**Rattus norvegicus Complement C4A (C4a)**

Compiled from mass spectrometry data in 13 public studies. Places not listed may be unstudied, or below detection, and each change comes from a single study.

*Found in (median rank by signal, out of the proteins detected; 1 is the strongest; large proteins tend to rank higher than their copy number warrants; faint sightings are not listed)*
- neurointermediate lobe of pituitary: no. 310 of 7400 (2 studies, 270 to 340)
- blood serum: no. 46 of 110 (1 study)
- cerebrospinal fluid: no. 130 of 730 (2 studies, 22 to 240)
- blood plasma: no. 81 of 190 (1 study)
- left atrium: no. 940 of 5600 (1 study)
- right atrium: no. 960 of 5700 (1 study)
- left ventricle: no. 1500 of 5400 (1 study)
- bronchoalveolar lavage fluid: no. 700 of 1100 (1 study)
- right ventricle: no. 1600 of 5300 (1 study)
- PC12 cells: no. 1700 of 3900 (1 study)
- INS-1E cells: no. 2800 of 10000 (1 study)
- heart left ventricle: no. 1800 of 3300 (1 study)

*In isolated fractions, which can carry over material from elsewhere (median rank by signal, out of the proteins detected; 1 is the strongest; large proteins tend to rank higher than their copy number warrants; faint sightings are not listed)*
- blood plasma, depleted of abundant proteins: no. 50 of 230 (2 studies, 26 to 75)
- INS-1E cells, membranes: no. 1500 of 9300 (1 study)

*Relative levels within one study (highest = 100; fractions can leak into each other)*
- right atrium 100, left atrium 97, left ventricle 56, right ventricle 48
- fractions of INS-1E cells: membranes 100, whole 47, nucleus 34

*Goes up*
- 4 h after 13.5 min ischemia-reperfusion vs early time point, without preconditioning, in left ventricular myocardium of adult male Sprague-Dawley rats: 2.5-fold (n=8)

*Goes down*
- ischemic preconditioning vs no preconditioning, 4 h after reperfusion from 13.5 min ischemia, in left ventricular myocardium of adult male Sprague-Dawley rats: 2-fold (n=8)

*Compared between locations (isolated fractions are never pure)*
- membrane fraction vs total lysate, in Rattus norvegicus INS-1E cells: 1.8-fold higher (n=3)
- left atrium vs left ventricle, in heart tissue of rats: 1.7-fold higher (n=3)
- right atrium vs right ventricle, in heart tissue of rats: 2.1-fold higher (n=3)